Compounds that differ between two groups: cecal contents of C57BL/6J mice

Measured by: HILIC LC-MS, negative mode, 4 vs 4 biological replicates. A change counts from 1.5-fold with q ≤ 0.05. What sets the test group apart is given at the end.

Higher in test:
Name	Fold change
Uric acid	12-fold
Isocitric acid	9-fold
Glucuronic acid	7-fold
3-Hydroxybutyric acid	5.2-fold
Adenine	5.2-fold
Sorbitol	3.1-fold
Lactic acid	2.8-fold
Taurocholic acid	2.6-fold

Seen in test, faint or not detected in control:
Name	Replicates detected
Indoxyl sulfate	4/4

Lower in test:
Molecule	Fold change
Chenodeoxycholic acid	45-fold
3-Hydroxybenzoic acid	26-fold
2-Hydroxyglutaric acid	12-fold
Hexose	8-fold
Cytidine	7.9-fold
Uracil	4.4-fold
Cholic acid	4.3-fold
Pantothenic acid	3.7-fold
Hypoxanthine	3.5-fold
Nicotinic acid	2.5-fold
Thymine	1.8-fold

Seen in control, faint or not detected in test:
Compound	Replicates detected
Lithocholic acid	4/4

What differed: metronidazole vs placebo, both on high-fat diet. C57BL/6J mice received metronidazole (1 g/L) or placebo in drinking water from 6 weeks of age and a 60%-fat diet from 7 to 11 weeks. Cecal contents were taken after a two-hour fast and profiled by hydrophilic interaction LC-MS in negative ion mode. Metronidazole acts against anaerobic bacteria, including the clostridia that modify bile acids in the gut.

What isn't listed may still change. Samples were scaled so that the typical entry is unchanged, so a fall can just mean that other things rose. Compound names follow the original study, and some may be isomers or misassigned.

Microbially processed bile acids drop. Lithocholic acid, a secondary bile acid made by bacterial 7α-dehydroxylation, is not detected with metronidazole, and chenodeoxycholic acid falls about 45-fold. Conjugated taurocholic acid rises modestly, about 2.6-fold.